# TG 8:0_14:0_18:0

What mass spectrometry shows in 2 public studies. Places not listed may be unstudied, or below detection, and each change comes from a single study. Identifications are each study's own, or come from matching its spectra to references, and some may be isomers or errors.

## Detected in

* adrenal gland (Mus musculus) | 1 study
* brown adipose tissue (Mus musculus) | 1 study
* adipose tissue (Mus musculus) | 1 study